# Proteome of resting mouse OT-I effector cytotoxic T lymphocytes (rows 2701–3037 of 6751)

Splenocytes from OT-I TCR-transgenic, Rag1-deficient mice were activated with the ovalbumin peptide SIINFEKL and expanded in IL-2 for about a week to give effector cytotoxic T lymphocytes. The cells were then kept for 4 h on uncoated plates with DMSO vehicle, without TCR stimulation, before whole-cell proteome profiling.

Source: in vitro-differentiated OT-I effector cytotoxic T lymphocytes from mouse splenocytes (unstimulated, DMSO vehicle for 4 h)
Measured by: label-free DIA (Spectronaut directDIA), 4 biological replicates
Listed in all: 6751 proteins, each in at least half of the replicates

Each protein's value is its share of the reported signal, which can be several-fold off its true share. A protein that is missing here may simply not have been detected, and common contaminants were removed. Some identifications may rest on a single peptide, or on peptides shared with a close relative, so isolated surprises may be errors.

| gene | share (ppm) | found in |
| --- | --- | --- |
| Pwp1 | 22 | 4/4 |
| Gclm | 22 | 4/4 |
| Echdc1 | 22 | 4/4 |
| Crot | 22 | 4/4 |
| Taco1 | 22 | 4/4 |
| Wtap | 22 | 4/4 |
| Sigirr | 22 | 4/4 |
| Mboat7 | 22 | 4/4 |
| Thoc5 | 22 | 4/4 |
| Rabep2 | 22 | 4/4 |
| Jade3 | 22 | 4/4 |
| Smg1 | 22 | 4/4 |
| Smc5 | 22 | 4/4 |
| Trappc6b | 22 | 4/4 |
| Ttn | 22 | 3/4 |
| Cdkn2aip | 22 | 4/4 |
| Uba7 | 22 | 4/4 |
| Cpsf4 | 22 | 4/4 |
| Mtor | 22 | 4/4 |
| Faah | 22 | 4/4 |
| Eif1a | 22 | 4/4 |
| Heatr5b | 22 | 4/4 |
| Ccs | 22 | 4/4 |
| Gtse1 | 22 | 4/4 |
| Polr2g | 22 | 4/4 |
| Bicd2 | 22 | 4/4 |
| Trip11 | 22 | 4/4 |
| Dnajc10 | 22 | 4/4 |
| Surf6 | 22 | 4/4 |
| Egln1 | 22 | 4/4 |
| Irf3 | 22 | 4/4 |
| Cog1 | 22 | 4/4 |
| Lnpk | 22 | 4/4 |
| Fam114a2 | 22 | 4/4 |
| Mpi | 22 | 4/4 |
| Slc29a1 | 22 | 4/4 |
| Ankrd17 | 22 | 4/4 |
| Hibch | 22 | 4/4 |
| Eppk1 | 22 | 4/4 |
| Rnaseh2c | 22 | 4/4 |
| Lactb2 | 22 | 4/4 |
| Emc8 | 22 | 4/4 |
| Polr1c | 22 | 4/4 |
| Msra | 22 | 4/4 |
| Tmem167a | 22 | 4/4 |
| Nrbp1 | 22 | 4/4 |
| Emc7 | 22 | 4/4 |
| Nucks1 | 22 | 4/4 |
| Rbm7 | 22 | 4/4 |
| Snx27 | 22 | 4/4 |
| Gabarapl2 | 22 | 4/4 |
| Ube2c | 22 | 4/4 |
| Auh | 22 | 4/4 |
| Ppil4 | 22 | 4/4 |
| Mtpn | 22 | 4/4 |
| Fxr2 | 22 | 4/4 |
| Prkar2a | 22 | 4/4 |
| Madd | 22 | 4/4 |
| Npc1 | 21 | 4/4 |
| Pecam1 | 21 | 4/4 |
| Plekhh1 | 21 | 4/4 |
| Clasp1 | 21 | 4/4 |
| Utp3 | 21 | 4/4 |
| Lime1 | 21 | 4/4 |
| Manba | 21 | 4/4 |
| Ubqln2 | 21 | 4/4 |
| Acox3 | 21 | 4/4 |
| Ppm1f | 21 | 4/4 |
| Ccdc124 | 21 | 4/4 |
| Slc4a1ap | 21 | 4/4 |
| Zc3hc1 | 21 | 4/4 |
| Mrpl4 | 21 | 4/4 |
| Dennd2d | 21 | 4/4 |
| Tle3 | 21 | 4/4 |
| Fis1 | 21 | 4/4 |
| Gga1 | 21 | 4/4 |
| Tubgcp3 | 21 | 4/4 |
| Ndufa2 | 21 | 4/4 |
| Pdxdc1 | 21 | 4/4 |
| Isoc2a | 21 | 4/4 |
| Polr2h | 21 | 4/4 |
| Paip1 | 21 | 4/4 |
| Nol8 | 21 | 4/4 |
| Pex14 | 21 | 4/4 |
| Ddx50 | 21 | 4/4 |
| Tnpo2 | 21 | 4/4 |
| Sec24a | 21 | 4/4 |
| Clec2d | 21 | 4/4 |
| Sec24d | 21 | 4/4 |
| Sigmar1 | 21 | 4/4 |
| Il2rg | 21 | 4/4 |
| Imp4 | 21 | 4/4 |
| Mrps34 | 21 | 4/4 |
| Rmdn3 | 21 | 4/4 |
| Ppm1b | 21 | 4/4 |
| Actr1b | 21 | 4/4 |
| Arhgap9 | 21 | 4/4 |
| Gga3 | 21 | 4/4 |
| Qki | 21 | 4/4 |
| Gimap1 | 21 | 4/4 |
| Cops7a | 21 | 4/4 |
| Actr5 | 21 | 4/4 |
| Dck | 21 | 4/4 |
| Trir | 21 | 4/4 |
| Hsd17b7 | 21 | 4/4 |
| Get4 | 21 | 4/4 |
| Prkcd | 21 | 4/4 |
| Snx12 | 21 | 4/4 |
| Eipr1 | 21 | 4/4 |
| Ap1s1 | 21 | 4/4 |
| Nsd2 | 21 | 4/4 |
| Aarsd1 | 21 | 4/4 |
| Emc2 | 21 | 4/4 |
| Prkch | 20 | 4/4 |
| Naa40 | 20 | 4/4 |
| Ccdc6 | 20 | 4/4 |
| Babam1 | 20 | 4/4 |
| Cdc34 | 20 | 4/4 |
| Fhl3 | 20 | 4/4 |
| Rgs14 | 20 | 4/4 |
| Gsdmd | 20 | 4/4 |
| Acsf2 | 20 | 4/4 |
| Mettl16 | 20 | 4/4 |
| Ddx49 | 20 | 4/4 |
| Rftn1 | 20 | 4/4 |
| Tm9sf1 | 20 | 4/4 |
| Gphn | 20 | 4/4 |
| Cwc27 | 20 | 4/4 |
| Cog7 | 20 | 4/4 |
| Akr1c13 | 20 | 4/4 |
| Jup | 20 | 4/4 |
| Hspa1b | 20 | 4/4 |
| Mpst | 20 | 4/4 |
| Dcaf8 | 20 | 4/4 |
| Golt1b | 20 | 4/4 |
| Atad2b | 20 | 4/4 |
| Mpv17 | 20 | 4/4 |
| H2-Q8 | 20 | 4/4 |
| Sec16a | 20 | 4/4 |
| Rcn1 | 20 | 4/4 |
| Rel | 20 | 4/4 |
| Fryl | 20 | 4/4 |
| Ubxn7 | 20 | 4/4 |
| Med23 | 20 | 4/4 |
| Utp25 | 20 | 4/4 |
| Ciao2b | 20 | 4/4 |
| Atad2 | 20 | 4/4 |
| Cd2ap | 20 | 4/4 |
| Alcam | 20 | 4/4 |
| Mtx2 | 20 | 4/4 |
| Kri1 | 20 | 4/4 |
| Gtf2e1 | 20 | 4/4 |
| Focad | 20 | 3/4 |
| Mrps23 | 20 | 4/4 |
| Bccip | 20 | 4/4 |
| Strip1 | 20 | 4/4 |
| Btaf1 | 20 | 4/4 |
| Grk6 | 20 | 4/4 |
| Iap | 20 | 4/4 |
| Vamp2 | 20 | 4/4 |
| Mak16 | 20 | 4/4 |
| Scpep1 | 20 | 4/4 |
| Nelfa | 20 | 4/4 |
| Acy1 | 20 | 4/4 |
| Gtf3c1 | 20 | 4/4 |
| Arfgef2 | 20 | 3/4 |
| LRWD1 | 20 | 4/4 |
| Chd2 | 20 | 4/4 |
| E9Q6U4 | 20 | 4/4 |
| Vps33b | 20 | 4/4 |
| Rragc | 20 | 4/4 |
| Chd8 | 20 | 4/4 |
| Prkca | 20 | 4/4 |
| Tkfc | 20 | 4/4 |
| Napg | 20 | 4/4 |
| Ilvbl | 20 | 4/4 |
| Rwdd1 | 20 | 4/4 |
| Chd1l | 20 | 4/4 |
| Rbm6 | 20 | 4/4 |
| Crem | 20 | 4/4 |
| Mgat2 | 20 | 4/4 |
| Sqle | 20 | 4/4 |
| Eif2ak2 | 20 | 4/4 |
| Iah1 | 20 | 4/4 |
| Tomm22 | 20 | 4/4 |
| Nosip | 20 | 4/4 |
| Tsg101 | 20 | 4/4 |
| Hmgcl | 20 | 4/4 |
| Selenof | 20 | 4/4 |
| Mrpl46 | 20 | 4/4 |
| Iigp1 | 20 | 4/4 |
| Nipsnap2 | 19 | 4/4 |
| Fam136a | 19 | 4/4 |
| Ndufb11 | 19 | 4/4 |
| Mfsd10 | 19 | 4/4 |
| Rbm4 | 19 | 4/4 |
| Mrps26 | 19 | 4/4 |
| Dgka | 19 | 4/4 |
| Sec62 | 19 | 4/4 |
| Washc5 | 19 | 4/4 |
| Fam3c | 19 | 4/4 |
| Elovl1 | 19 | 4/4 |
| Htra2 | 19 | 4/4 |
| Chtf18 | 19 | 4/4 |
| Ndufs8 | 19 | 4/4 |
| Txndc9 | 19 | 4/4 |
| Brox | 19 | 4/4 |
| Dctn3 | 19 | 4/4 |
| Map7d1 | 19 | 3/4 |
| Keap1 | 19 | 4/4 |
| Tbk1 | 19 | 4/4 |
| Rab24 | 19 | 4/4 |
| Ikbke | 19 | 4/4 |
| Gemin4 | 19 | 4/4 |
| Nhlrc2 | 19 | 4/4 |
| Jak1 | 19 | 4/4 |
| Trappc11 | 19 | 4/4 |
| Gimap8 | 19 | 4/4 |
| Rab31 | 19 | 4/4 |
| Ppa2 | 19 | 4/4 |
| Prc1 | 19 | 4/4 |
| Smap | 19 | 4/4 |
| Ankle2 | 19 | 4/4 |
| Pigk | 19 | 4/4 |
| Hgs | 19 | 4/4 |
| Tmod4 | 19 | 4/4 |
| Zmiz1 | 19 | 4/4 |
| Os9 | 19 | 4/4 |
| Timm9 | 19 | 4/4 |
| Otud6b | 19 | 4/4 |
| Mapk14 | 19 | 4/4 |
| Srpk2 | 19 | 4/4 |
| Ubl5 | 19 | 4/4 |
| Yars2 | 19 | 4/4 |
| Rbl1 | 19 | 4/4 |
| Poldip2 | 19 | 4/4 |
| Ttc27 | 19 | 4/4 |
| Sh2d2a | 19 | 4/4 |
| Araf | 19 | 4/4 |
| Swap70 | 19 | 4/4 |
| Hectd3 | 19 | 4/4 |
| Kif19 | 19 | 4/4 |
| Spcs1 | 19 | 4/4 |
| Pinx1 | 19 | 4/4 |
| Bag2 | 19 | 4/4 |
| Ptpn22 | 19 | 4/4 |
| Znf593 | 19 | 4/4 |
| Ints10 | 19 | 4/4 |
| Mrps5 | 19 | 4/4 |
| Slamf7 | 19 | 4/4 |
| Arhgap17 | 19 | 4/4 |
| Hdhd2 | 19 | 4/4 |
| Cr1l | 19 | 4/4 |
| Pdpk1 | 19 | 4/4 |
| Mcm3ap | 19 | 4/4 |
| Tram1 | 19 | 4/4 |
| Ints6 | 19 | 4/4 |
| Mrpl15 | 19 | 4/4 |
| Adi1 | 19 | 4/4 |
| Aspscr1 | 19 | 4/4 |
| Sptlc1 | 19 | 4/4 |
| Klhdc4 | 19 | 4/4 |
| Pip4k2c | 19 | 4/4 |
| Ift25 | 19 | 4/4 |
| Golph3 | 19 | 4/4 |
| Mrpl13 | 19 | 4/4 |
| Nif3l1 | 19 | 4/4 |
| Ppil2 | 19 | 4/4 |
| Arap1 | 19 | 4/4 |
| Prkag1 | 19 | 4/4 |
| H3c2 | 19 | 4/4 |
| Arhgap11a | 18 | 4/4 |
| Nxn | 18 | 4/4 |
| Plcl2 | 18 | 4/4 |
| Ints11 | 18 | 4/4 |
| Naa35 | 18 | 4/4 |
| Tpp1 | 18 | 4/4 |
| Ntmt1 | 18 | 4/4 |
| Igf2bp3 | 18 | 4/4 |
| Asah1 | 18 | 4/4 |
| Tarbp1 | 18 | 4/4 |
| Tars3 | 18 | 4/4 |
| Nol9 | 18 | 4/4 |
| Uck2 | 18 | 4/4 |
| Lrch3 | 18 | 4/4 |
| Trmt5 | 18 | 4/4 |
| Gtf3c3 | 18 | 4/4 |
| Srp19 | 18 | 4/4 |
| Sdcbp | 18 | 4/4 |
| Gopc | 18 | 4/4 |
| Cep97 | 18 | 4/4 |
| Vps13c | 18 | 4/4 |
| Plod3 | 18 | 4/4 |
| Khnyn | 18 | 4/4 |
| Tut1 | 18 | 4/4 |
| Rala | 18 | 4/4 |
| Scaf11 | 18 | 4/4 |
| Trmt10c | 18 | 4/4 |
| Aldh3a2 | 18 | 4/4 |
| Sdad1 | 18 | 4/4 |
| Ngdn | 18 | 4/4 |
| Mbd1 | 18 | 4/4 |
| Syngr2 | 18 | 4/4 |
| Virma | 18 | 3/4 |
| Rab44 | 18 | 4/4 |
| Cwc15 | 18 | 4/4 |
| Acsl3 | 18 | 4/4 |
| Tmem14c | 18 | 4/4 |
| Exoc2 | 18 | 4/4 |
| Eci2 | 18 | 4/4 |
| Rabgap1l | 18 | 4/4 |
| Mon2 | 18 | 4/4 |
| Sdhc | 18 | 4/4 |
| Mrpl9 | 18 | 4/4 |
| Scyl1 | 18 | 4/4 |
| Nudt2 | 18 | 4/4 |
| Arl2 | 18 | 4/4 |
| Mob4 | 18 | 4/4 |
| Mrpl19 | 18 | 4/4 |
| Cenpe | 18 | 4/4 |
| Ipo8 | 18 | 4/4 |
| Nck1 | 18 | 4/4 |
| Eif4e3 | 18 | 4/4 |
| Wiz | 18 | 4/4 |
| Ppp1r14b | 18 | 4/4 |
| Ghitm | 18 | 4/4 |
| Prpf39 | 18 | 4/4 |
| Golga2 | 18 | 4/4 |
| Nudt16 | 18 | 4/4 |
| Yipf3 | 18 | 4/4 |
| Espl1 | 18 | 4/4 |
| Hkdc1 | 18 | 4/4 |
| Xdh | 18 | 4/4 |
| Pole3 | 18 | 4/4 |
| Soat1 | 17 | 4/4 |
| Ctu2 | 17 | 4/4 |
| Irf8 | 17 | 4/4 |